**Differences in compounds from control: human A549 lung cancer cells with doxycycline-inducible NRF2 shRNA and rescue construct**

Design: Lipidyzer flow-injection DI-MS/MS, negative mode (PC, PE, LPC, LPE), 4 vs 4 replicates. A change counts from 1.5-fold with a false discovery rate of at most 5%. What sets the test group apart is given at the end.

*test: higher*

| compound | factor | same direction in |
| --- | --- | --- |
| PC 18:0_22:1 | 2.3x | 4/4 |
| PE P-18:0_18:2 | 2.1x | 4/4 |
| PC 16:0_22:1 | 1.8x | 4/4 |
| PE P-18:0_18:1 | 1.7x | 4/4 |
| PC 18:0_18:1 | 1.7x | 4/4 |
| PE P-18:0_18:3 | 1.7x | 4/4 |
| PE P-16:0_18:2 | 1.6x | 4/4 |
| PC 18:1_22:1 | 1.5x | 4/4 |
| PC 16:1_18:0 | 1.5x | 4/4 |
| PE P-18:0_18:0 | 1.5x | 4/4 |

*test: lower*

| molecule | factor | same direction in |
| --- | --- | --- |
| PE O-16:0_22:6 | 1.7x | 4/4 |
| PE P-18:2_22:6 | 1.7x | 4/4 |
| PE P-16:0_22:6 | 1.7x | 4/4 |
| PE P-18:1_22:6 | 1.7x | 4/4 |
| PC 14:1_18:1 | 1.6x | 4/4 |
| PC 18:2_14:1 | 1.6x | 4/4 |
| PC 14:0_20:2 | 1.6x | 4/4 |
| PE O-16:0_22:5 | 1.6x | 4/4 |
| LPC 20:3 | 1.6x | 4/4 |
| PC 14:0_20:3 | 1.6x | 4/4 |
| PE O-16:0_22:4 | 1.6x | 4/4 |
| PC 12:0_16:1 | 1.5x | 4/4 |
| PC 18:2_20:3 | 1.5x | 4/4 |
| PE 14:1_16:0 | 1.5x | 4/4 |
| PC 15:0_16:1 | 1.5x | 4/4 |
| PC 18:1_20:3 | 1.5x | 4/4 |
| PC 15:0_22:6 | 1.5x | 4/4 |
| PC 15:0_18:2 | 1.5x | 4/4 |
| PC 15:0_20:3 | 1.5x | 4/4 |

What differed: full-length NRF2 vs luciferase construct, both with doxycycline. In A549 lung cancer cells, doxycycline induces an shRNA that silences endogenous NRF2, a transcription factor these cells rely on. Cells carrying a wild-type NRF2 rescue construct were compared with cells carrying only a luciferase control construct, both after 2.5 ng/ml doxycycline for 48 hours. Phosphatidylcholine and phosphatidylethanolamine species were measured by targeted flow-injection tandem mass spectrometry.

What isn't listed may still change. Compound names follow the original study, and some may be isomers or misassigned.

With wild-type NRF2 restored, several ethanolamine plasmalogens with an 18:0 alkenyl chain and PC species carrying 22:1 are higher. Lower are several ether and plasmalogen PE species with 22:6, along with a set of minor PC species containing short or odd chains such as 14:0, 14:1 and 15:0.